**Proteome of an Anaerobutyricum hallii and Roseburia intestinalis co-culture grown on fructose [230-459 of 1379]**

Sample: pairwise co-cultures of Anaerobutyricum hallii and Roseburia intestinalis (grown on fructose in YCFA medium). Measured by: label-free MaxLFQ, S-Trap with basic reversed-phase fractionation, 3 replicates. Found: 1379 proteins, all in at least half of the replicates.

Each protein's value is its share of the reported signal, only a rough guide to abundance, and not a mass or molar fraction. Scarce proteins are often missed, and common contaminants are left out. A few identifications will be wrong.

| rank | id | description | organism | share (ppm) |
| --- | --- | --- | --- | --- |
| 230 | WP_006855177.1 | carbamoyl phosphate synthase small subunit | Roseburia intestinalis | 760 |
| 231 | WP_096239890.1 | electron transport complex subunit RsxC | Anaerobutyricum hallii | 760 |
| 232 | WP_006856512.1 | hypothetical protein | Roseburia intestinalis | 750 |
| 233 | WP_044998866.1 | dTDP-glucose 4,6-dehydratase | Roseburia intestinalis | 750 |
| 234 | WP_006855917.1 | DJ-1/PfpI family protein | Roseburia intestinalis | 750 |
| 235 | WP_022113002.1 | xanthine phosphoribosyltransferase | Roseburia intestinalis | 750 |
| 236 | WP_006856689.1 | dTDP-4-dehydrorhamnose 3,5-epimerase | Roseburia intestinalis | 740 |
| 237 | WP_006855634.1 | sugar ABC transporter ATP-binding protein | Roseburia intestinalis | 740 |
| 238 | WP_006856943.1 | serine hydrolase | Roseburia intestinalis | 730 |
| 239 | WP_006855945.1 | methyl-accepting chemotaxis protein | Roseburia intestinalis | 730 |
| 240 | WP_006856969.1 | HlyD family efflux transporter periplasmic adaptor subunit | Roseburia intestinalis | 730 |
| 241 | WP_006857934.1 | S-ribosylhomocysteine lyase | Roseburia intestinalis | 720 |
| 242 | WP_006858657.1 | redox-regulated ATPase YchF | Roseburia intestinalis | 720 |
| 243 | WP_006858217.1 | ATP-dependent protease ATP-binding subunit ClpX | Roseburia intestinalis | 720 |
| 244 | WP_096240864.1 | hydratase | Anaerobutyricum hallii | 720 |
| 245 | WP_044999547.1 | aspartate carbamoyltransferase | Roseburia intestinalis | 720 |
| 246 | WP_044998450.1 | hydratase | Roseburia intestinalis | 720 |
| 247 | WP_134523479.1 | nitrous oxidase accessory protein | Roseburia intestinalis | 710 |
| 248 | WP_006855825.1 | sugar kinase | Roseburia intestinalis | 710 |
| 249 | WP_006858060.1 | translation initiation factor IF-2 | Roseburia intestinalis | 710 |
| 250 | WP_022113335.1 | methionine adenosyltransferase | Roseburia intestinalis | 700 |
| 251 | WP_006859127.1 | glutamine--tRNA ligase/YqeY domain fusion protein | Roseburia intestinalis | 700 |
| 252 | WP_096239812.1 | FprA family A-type flavoprotein | Anaerobutyricum hallii | 690 |
| 253 | WP_006856124.1 | cell division protein FtsZ | Roseburia intestinalis | 690 |
| 254 | WP_006856709.1 | preprotein translocase subunit SecA | Roseburia intestinalis | 690 |
| 255 | WP_096241299.1 | BMC domain-containing protein | Anaerobutyricum hallii | 690 |
| 256 | WP_006855234.1 | HPr(Ser) kinase/phosphatase | Roseburia intestinalis | 690 |
| 257 | WP_005349454.1 | glucose-1-phosphate adenylyltransferase | Anaerobutyricum hallii | 680 |
| 258 | WP_006855602.1 | glycosylase | Roseburia intestinalis | 680 |
| 259 | WP_134523033.1 | C69 family dipeptidase | Roseburia intestinalis | 680 |
| 260 | WP_096239185.1 | ABC transporter substrate-binding protein | Anaerobutyricum hallii | 670 |
| 261 | WP_006857631.1 | recombinase RecA | Roseburia intestinalis | 670 |
| 262 | WP_006858175.1 | hypothetical protein | Roseburia intestinalis | 670 |
| 263 | WP_015561561.1 | 6-phosphofructokinase | Roseburia intestinalis | 670 |
| 264 | WP_096240487.1 | NADPH-dependent glutamate synthase | Anaerobutyricum hallii | 660 |
| 265 | WP_096238846.1 | Fe-S-containing hydro-lyase | Anaerobutyricum hallii | 660 |
| 266 | WP_006856722.1 | ABC transporter substrate-binding protein | Roseburia intestinalis | 650 |
| 267 | WP_006855269.1 | ATP synthase F1 subunit epsilon | Roseburia intestinalis | 650 |
| 268 | WP_006857393.1 | methyl-accepting chemotaxis protein | Roseburia intestinalis | 650 |
| 269 | WP_021908347.1 | riboflavin synthase | Anaerobutyricum hallii | 640 |
| 270 | WP_006856273.1 | ribose-phosphate pyrophosphokinase | Roseburia intestinalis | 640 |
| 271 | WP_006856045.1 | oligoendopeptidase F | Roseburia intestinalis | 630 |
| 272 | WP_006858755.1 | leucine--tRNA ligase | Roseburia intestinalis | 630 |
| 273 | WP_006859176.1 | peptide deformylase | Roseburia intestinalis | 630 |
| 274 | WP_015522301.1 | ribose 5-phosphate isomerase B | Roseburia intestinalis | 620 |
| 275 | WP_006858153.1 | phosphoribosylaminoimidazolesuccinocarboxamide synthase | Roseburia intestinalis | 620 |
| 276 | WP_015560473.1 | UDP-glucose 4-epimerase GalE | Roseburia intestinalis | 620 |
| 277 | WP_006855874.1 | trypsin-like serine protease | Roseburia intestinalis | 620 |
| 278 | WP_006855518.1 | Hsp33 family molecular chaperone HslO | Roseburia intestinalis | 610 |
| 279 | WP_006858271.1 | extracellular solute-binding protein | Roseburia intestinalis | 610 |
| 280 | WP_006858029.1 | threonine synthase | Roseburia intestinalis | 610 |
| 281 | WP_006855186.1 | virion core protein | Roseburia intestinalis | 610 |
| 282 | WP_006858100.1 | L-arabinose isomerase | Roseburia intestinalis | 600 |
| 283 | WP_006858169.1 | alanine--glyoxylate aminotransferase family protein | Roseburia intestinalis | 600 |
| 284 | WP_006856421.1 | alpha-N-arabinofuranosidase | Roseburia intestinalis | 600 |
| 285 | WP_006855265.1 | ATP synthase F1 subunit delta | Roseburia intestinalis | 600 |
| 286 | WP_006858552.1 | PFL family protein | Roseburia intestinalis | 600 |
| 287 | WP_096240386.1 | hypothetical protein | Anaerobutyricum hallii | 600 |
| 288 | WP_006858225.1 | branched-chain amino acid aminotransferase | Roseburia intestinalis | 590 |
| 289 | WP_006856993.1 | 3-phosphoserine/phosphohydroxythreonine transaminase | Roseburia intestinalis | 590 |
| 290 | WP_006858170.1 | chemotaxis protein | Roseburia intestinalis | 590 |
| 291 | WP_134523303.1 | ribosome maturation factor RimP | Roseburia intestinalis | 590 |
| 292 | WP_022111725.1 | ornithine carbamoyltransferase | Roseburia intestinalis | 590 |
| 293 | WP_006855506.1 | bifunctional 4-hydroxy-2-oxoglutarate aldolase/2-dehydro-3-deoxy-phosphogluconate aldolase | Roseburia intestinalis | 580 |
| 294 | WP_044999472.1 | UDPGP type 1 family protein | Roseburia intestinalis | 580 |
| 295 | WP_096241216.1 | transketolase | Anaerobutyricum hallii | 580 |
| 296 | WP_015521551.1 | M18 family aminopeptidase | Roseburia intestinalis | 580 |
| 297 | WP_006855176.1 | carbamoyl-phosphate synthase large subunit | Roseburia intestinalis | 570 |
| 298 | WP_096239610.1 | transcription termination/antitermination protein NusA | Anaerobutyricum hallii | 570 |
| 299 | WP_006855638.1 | phosphoribosylamine--glycine ligase | Roseburia intestinalis | 570 |
| 300 | WP_006856440.1 | ATP-dependent Clp protease ATP-binding subunit | Roseburia intestinalis | 560 |
| 301 | WP_006856634.1 | 50S ribosomal protein L9 | Roseburia intestinalis | 560 |
| 302 | WP_006856297.1 | response regulator transcription factor | Roseburia intestinalis | 560 |
| 303 | WP_006856315.1 | glyceraldehyde 3-phosphate reductase | Roseburia intestinalis | 560 |
| 304 | WP_006857878.1 | orotidine-5'-phosphate decarboxylase | Roseburia intestinalis | 560 |
| 305 | WP_096240715.1 | oxaloacetate decarboxylase subunit alpha | Anaerobutyricum hallii | 560 |
| 306 | WP_044998497.1 | bifunctional 5,10-methylenetetrahydrofolate dehydrogenase/5,10-methenyltetrahydrofolate cyclohydrolase | Roseburia intestinalis | 560 |
| 307 | WP_006855789.1 | aspartate--tRNA ligase | Roseburia intestinalis | 560 |
| 308 | WP_006857014.1 | 4-hydroxy-tetrahydrodipicolinate synthase | Roseburia intestinalis | 560 |
| 309 | WP_006857668.1 | septum site-determining protein MinD | Roseburia intestinalis | 560 |
| 310 | WP_096240381.1 | putative manganese-dependent inorganic diphosphatase | Anaerobutyricum hallii | 550 |
| 311 | WP_006857850.1 | preprotein translocase subunit SecY | Roseburia intestinalis | 550 |
| 312 | WP_044999178.1 | alpha/beta fold hydrolase | Roseburia intestinalis | 550 |
| 313 | WP_006858828.1 | anaerobic ribonucleoside-triphosphate reductase | Roseburia intestinalis | 540 |
| 314 | WP_015559928.1 | amino acid ABC transporter ATP-binding protein | Roseburia intestinalis | 540 |
| 315 | WP_015521299.1 | IreB family regulatory phosphoprotein | Roseburia intestinalis | 540 |
| 316 | WP_006855938.1 | ABC transporter permease subunit | Roseburia intestinalis | 540 |
| 317 | WP_022113087.1 | N-acetyl sugar amidotransferase | Roseburia intestinalis | 540 |
| 318 | WP_006858989.1 | SufD family Fe-S cluster assembly protein | Roseburia intestinalis | 540 |
| 319 | WP_015559782.1 | GDP-L-fucose synthase | Roseburia intestinalis | 530 |
| 320 | WP_015522161.1 | HAMP domain-containing protein | Roseburia intestinalis | 520 |
| 321 | WP_006855146.1 | glutamine-hydrolyzing GMP synthase | Roseburia intestinalis | 520 |
| 322 | WP_022112969.1 | ribosome assembly RNA-binding protein YhbY | Roseburia intestinalis | 520 |
| 323 | WP_006858213.1 | pyruvate kinase | Roseburia intestinalis | 520 |
| 324 | WP_006855334.1 | lysine--tRNA ligase | Roseburia intestinalis | 520 |
| 325 | WP_006859401.1 | AIM24 family protein | Roseburia intestinalis | 520 |
| 326 | WP_006859126.1 | DUF2225 domain-containing protein | Roseburia intestinalis | 520 |
| 327 | WP_006856282.1 | NTP transferase domain-containing protein | Roseburia intestinalis | 510 |
| 328 | WP_015561195.1 | HIT family protein | Roseburia intestinalis | 510 |
| 329 | WP_096241300.1 | diol dehydratase reactivase subunit alpha | Anaerobutyricum hallii | 510 |
| 330 | WP_134523059.1 | valine--tRNA ligase | Roseburia intestinalis | 500 |
| 331 | WP_096239108.1 | glutamine--fructose-6-phosphate transaminase (isomerizing) | Anaerobutyricum hallii | 500 |
| 332 | WP_006858039.1 | protein-glutamate O-methyltransferase CheR | Roseburia intestinalis | 500 |
| 333 | WP_006856154.1 | DegV family protein | Roseburia intestinalis | 500 |
| 334 | WP_096239873.1 | glutamine synthetase type III | Anaerobutyricum hallii | 500 |
| 335 | WP_015559910.1 | IMP cyclohydrolase-like protein | Roseburia intestinalis | 500 |
| 336 | WP_006855400.1 | threonine--tRNA ligase | Roseburia intestinalis | 500 |
| 337 | WP_096240271.1 | phosphoribosylformylglycinamidine synthase | Anaerobutyricum hallii | 500 |
| 338 | WP_006858556.1 | aminopeptidase P family protein | Roseburia intestinalis | 490 |
| 339 | WP_006857790.1 | YidC/Oxa1 family membrane protein insertase | Roseburia intestinalis | 490 |
| 340 | WP_006857025.1 | HAMP domain-containing protein | Roseburia intestinalis | 490 |
| 341 | WP_118590119.1 | phenylalanine--tRNA ligase subunit beta | Roseburia intestinalis | 490 |
| 342 | WP_096239584.1 | pyridoxal phosphate-dependent aminotransferase | Anaerobutyricum hallii | 490 |
| 343 | WP_118412991.1 | CTP synthase | Roseburia intestinalis | 480 |
| 344 | WP_006858021.1 | hypothetical protein | Roseburia intestinalis | 480 |
| 345 | WP_006858595.1 | pyridoxal phosphate-dependent aminotransferase | Roseburia intestinalis | 480 |
| 346 | WP_021908331.1 | F0F1 ATP synthase subunit beta | Anaerobutyricum hallii | 480 |
| 347 | WP_096239070.1 | PTS transporter subunit EIIA | Anaerobutyricum hallii | 480 |
| 348 | WP_006856710.1 | TIGR03905 family TSCPD domain-containing protein | Roseburia intestinalis | 480 |
| 349 | WP_006858876.1 | metal-dependent transcriptional regulator | Roseburia intestinalis | 470 |
| 350 | WP_006855911.1 | DUF3048 domain-containing protein | Roseburia intestinalis | 470 |
| 351 | WP_006855254.1 | galactose mutarotase | Roseburia intestinalis | 470 |
| 352 | WP_006856246.1 | toxic anion resistance protein | Roseburia intestinalis | 470 |
| 353 | WP_096239518.1 | ribulokinase | Anaerobutyricum hallii | 470 |
| 354 | WP_096239391.1 | LL-diaminopimelate aminotransferase | Anaerobutyricum hallii | 460 |
| 355 | WP_015521135.1 | ABC transporter ATP-binding protein | Roseburia intestinalis | 460 |
| 356 | WP_006855809.1 | dihydroorotate dehydrogenase electron transfer subunit | Roseburia intestinalis | 460 |
| 357 | WP_118591962.1 | beta-glucosidase | Roseburia intestinalis | 460 |
| 358 | WP_082241365.1 | motility protein A | Roseburia intestinalis | 460 |
| 359 | WP_006857018.1 | saccharopine dehydrogenase family protein | Roseburia intestinalis | 450 |
| 360 | WP_006858095.1 | L-ribulose-5-phosphate 4-epimerase | Roseburia intestinalis | 450 |
| 361 | WP_006858260.1 |  | Roseburia intestinalis | 450 |
| 362 | WP_006856423.1 | oleate hydratase | Roseburia intestinalis | 450 |
| 363 | WP_096238863.1 | glutamate--tRNA ligase | Anaerobutyricum hallii | 450 |
| 364 | WP_006855399.1 | methyl-accepting chemotaxis protein | Roseburia intestinalis | 440 |
| 365 | WP_096238961.1 | single-stranded DNA-binding protein | Anaerobutyricum hallii | 440 |
| 366 | WP_015560519.1 | NADP-dependent isocitrate dehydrogenase | Roseburia intestinalis | 440 |
| 367 | WP_134523236.1 | peptide chain release factor 3 | Roseburia intestinalis | 440 |
| 368 | WP_055195947.1 | adenine deaminase | Roseburia intestinalis | 440 |
| 369 | WP_006855936.1 | ATP-binding cassette domain-containing protein | Roseburia intestinalis | 430 |
| 370 | WP_006856752.1 | hypothetical protein | Roseburia intestinalis | 430 |
| 371 | WP_006856642.1 | thiamine pyrophosphate-binding protein | Roseburia intestinalis | 430 |
| 372 | WP_006857955.1 | ATP-binding cassette domain-containing protein | Roseburia intestinalis | 430 |
| 373 | WP_015561252.1 | phosphoribosylformylglycinamidine cyclo-ligase | Roseburia intestinalis | 430 |
| 374 | WP_015522243.1 | Mrp/NBP35 family ATP-binding protein | Roseburia intestinalis | 430 |
| 375 | WP_006855967.1 | cell division protein ZapA | Roseburia intestinalis | 430 |
| 376 | WP_006857197.1 | Fe-S cluster assembly scaffold protein NifU | Roseburia intestinalis | 430 |
| 377 | WP_096240733.1 | phosphoribosylamine--glycine ligase | Anaerobutyricum hallii | 420 |
| 378 | WP_006856217.1 | cytidylate kinase-like family protein | Roseburia intestinalis | 420 |
| 379 | WP_006856097.1 | hypothetical protein | Roseburia intestinalis | 420 |
| 380 | WP_096240414.1 | 30S ribosomal protein S20 | Anaerobutyricum hallii | 420 |
| 381 | WP_006855939.1 | ABC transporter permease | Roseburia intestinalis | 420 |
| 382 | WP_015520729.1 | imidazoleglycerol-phosphate dehydratase HisB | Roseburia intestinalis | 420 |
| 383 | WP_096240996.1 | glutamine-hydrolyzing GMP synthase | Anaerobutyricum hallii | 420 |
| 384 | WP_006857643.1 | SH3 domain-containing protein | Roseburia intestinalis | 420 |
| 385 | WP_006855302.1 | enoyl-[acyl-carrier-protein] reductase FabK | Roseburia intestinalis | 420 |
| 386 | WP_044999450.1 | DUF177 domain-containing protein | Roseburia intestinalis | 420 |
| 387 | WP_006857743.1 | tRNA uridine-5-carboxymethylaminomethyl(34) synthesis enzyme MnmG | Roseburia intestinalis | 420 |
| 388 | WP_096238916.1 | serine--tRNA ligase | Anaerobutyricum hallii | 420 |
| 389 | WP_096241574.1 | glycine--tRNA ligase | Anaerobutyricum hallii | 410 |
| 390 | WP_006858302.1 | formate--tetrahydrofolate ligase | Roseburia intestinalis | 410 |
| 391 | WP_044998777.1 | DegV family protein | Roseburia intestinalis | 410 |
| 392 | WP_134523362.1 | PTS transporter subunit EIIC | Roseburia intestinalis | 410 |
| 393 | WP_015520692.1 | RpiB/LacA/LacB family sugar-phosphate isomerase | Roseburia intestinalis | 410 |
| 394 | WP_096239388.1 | carbamoyl-phosphate synthase large subunit | Anaerobutyricum hallii | 410 |
| 395 | WP_006858636.1 | extracellular solute-binding protein | Roseburia intestinalis | 410 |
| 396 | WP_015560217.1 | Lrp/AsnC family transcriptional regulator | Roseburia intestinalis | 410 |
| 397 | WP_006856425.1 | shikimate dehydrogenase | Roseburia intestinalis | 410 |
| 398 | WP_015521164.1 | nucleotide sugar dehydrogenase | Roseburia intestinalis | 410 |
| 399 | WP_044998875.1 | aspartate kinase | Roseburia intestinalis | 410 |
| 400 | WP_044998981.1 | translational GTPase TypA | Roseburia intestinalis | 410 |
| 401 | WP_006855810.1 | dihydroorotase | Roseburia intestinalis | 410 |
| 402 | WP_044998440.1 | carbohydrate ABC transporter substrate-binding protein | Roseburia intestinalis | 410 |
| 403 | WP_022113200.1 | ParA family protein | Roseburia intestinalis | 410 |
| 404 | WP_096239021.1 | phenylalanine--tRNA ligase subunit beta | Anaerobutyricum hallii | 400 |
| 405 | WP_096240959.1 | aminoacyl-histidine dipeptidase | Anaerobutyricum hallii | 400 |
| 406 | WP_006857010.1 | molecular chaperone DnaJ | Roseburia intestinalis | 400 |
| 407 | WP_096239010.1 | threonine--tRNA ligase | Anaerobutyricum hallii | 400 |
| 408 | WP_006856441.1 | hypothetical protein | Roseburia intestinalis | 400 |
| 409 | WP_006856402.1 | D-alanine--D-alanine ligase | Roseburia intestinalis | 400 |
| 410 | WP_096239089.1 | ABC transporter ATP-binding protein | Anaerobutyricum hallii | 400 |
| 411 | WP_055193106.1 | 1-deoxy-D-xylulose-5-phosphate reductoisomerase | Roseburia intestinalis | 400 |
| 412 | WP_021907914.1 | adenylosuccinate lyase | Anaerobutyricum hallii | 400 |
| 413 | WP_006855758.1 | imidazole glycerol phosphate synthase subunit HisF | Roseburia intestinalis | 400 |
| 414 | WP_006855790.1 | histidine--tRNA ligase | Roseburia intestinalis | 390 |
| 415 | WP_096239258.1 | 6-phosphofructokinase | Anaerobutyricum hallii | 390 |
| 416 | WP_044999248.1 | BMP family ABC transporter substrate-binding protein | Roseburia intestinalis | 390 |
| 417 | WP_006856947.1 | septum formation inhibitor Maf | Roseburia intestinalis | 390 |
| 418 | WP_006856018.1 | extracellular solute-binding protein | Roseburia intestinalis | 390 |
| 419 | WP_096240445.1 | amino acid ABC transporter ATP-binding protein | Anaerobutyricum hallii | 380 |
| 420 | WP_006858309.1 | 2Fe-2S iron-sulfur cluster binding domain-containing protein | Roseburia intestinalis | 380 |
| 421 | WP_006855264.1 | F0F1 ATP synthase subunit B | Roseburia intestinalis | 380 |
| 422 | WP_096239677.1 | transporter substrate-binding domain-containing protein | Anaerobutyricum hallii | 380 |
| 423 | WP_096239596.1 | alanine--tRNA ligase | Anaerobutyricum hallii | 380 |
| 424 | WP_015559942.1 | tryptophan--tRNA ligase | Roseburia intestinalis | 380 |
| 425 | WP_006857879.1 | methyl-accepting chemotaxis protein | Roseburia intestinalis | 370 |
| 426 | WP_006856193.1 | purine-nucleoside phosphorylase | Roseburia intestinalis | 370 |
| 427 | WP_022170698.1 | ribose-phosphate pyrophosphokinase | Anaerobutyricum hallii | 370 |
| 428 | WP_006856629.1 | alpha-galactosidase | Roseburia intestinalis | 370 |
| 429 | WP_006856009.1 | 5-dehydro-4-deoxy-D-glucuronate isomerase | Roseburia intestinalis | 370 |
| 430 | WP_006856695.1 | hypothetical protein | Roseburia intestinalis | 370 |
| 431 | WP_044999298.1 | chemotaxis protein | Roseburia intestinalis | 370 |
| 432 | WP_006858448.1 | ATP-dependent metallopeptidase FtsH/Yme1/Tma family protein | Roseburia intestinalis | 370 |
| 433 | WP_006858278.1 | carbohydrate ABC transporter permease, partial | Roseburia intestinalis | 370 |
| 434 | WP_006856567.1 | hypothetical protein | Roseburia intestinalis | 370 |
| 435 | WP_006856508.1 | carboxypeptidase M32 | Roseburia intestinalis | 360 |
| 436 | WP_006855590.1 | ATP-dependent chaperone ClpB | Roseburia intestinalis | 360 |
| 437 | WP_096239080.1 | proline--tRNA ligase | Anaerobutyricum hallii | 360 |
| 438 | WP_006857483.1 | flagellar motor switch phosphatase FliY | Roseburia intestinalis | 360 |
| 439 | WP_006856339.1 | SseB family protein | Roseburia intestinalis | 360 |
| 440 | WP_015560053.1 | type I glutamate--ammonia ligase | Roseburia intestinalis | 360 |
| 441 | WP_096241244.1 | UDP-galactopyranose mutase | Anaerobutyricum hallii | 360 |
| 442 | WP_096241314.1 | Ig-like domain-containing protein | Anaerobutyricum hallii | 360 |
| 443 | WP_006858263.1 | UDP-glucose--hexose-1-phosphate uridylyltransferase | Roseburia intestinalis | 360 |
| 444 | WP_044999444.1 | threonine ammonia-lyase | Roseburia intestinalis | 350 |
| 445 | WP_006859165.1 | RNA polymerase sigma factor RpoD | Roseburia intestinalis | 350 |
| 446 | WP_134523062.1 | isoleucine--tRNA ligase | Roseburia intestinalis | 350 |
| 447 | WP_006857673.1 | cytochrome c oxidase subunit IV | Roseburia intestinalis | 350 |
| 448 | WP_006856055.1 | guanylate kinase | Roseburia intestinalis | 350 |
| 449 | WP_006858257.1 | hypothetical protein | Roseburia intestinalis | 350 |
| 450 | WP_006857007.1 | heat-inducible transcription repressor HrcA | Roseburia intestinalis | 350 |
| 451 | WP_006857989.1 | hypothetical protein | Roseburia intestinalis | 350 |
| 452 | WP_006856319.1 | hypoxanthine phosphoribosyltransferase | Roseburia intestinalis | 350 |
| 453 | WP_096241377.1 | glucose-1-phosphate adenylyltransferase subunit GlgD | Anaerobutyricum hallii | 350 |
| 454 | WP_015520349.1 | molecular chaperone HtpG | Roseburia intestinalis | 340 |
| 455 | WP_006856347.1 | hypothetical protein | Roseburia intestinalis | 340 |
| 456 | WP_006856931.1 | M3 family oligoendopeptidase | Roseburia intestinalis | 340 |
| 457 | WP_022112887.1 | 16S rRNA (cytosine(1402)-N(4))-methyltransferase RsmH | Roseburia intestinalis | 340 |
| 458 | WP_006856073.1 | histidinol dehydrogenase | Roseburia intestinalis | 340 |
| 459 | WP_022112240.1 | NAD(P)-dependent glycerol-3-phosphate dehydrogenase | Roseburia intestinalis | 340 |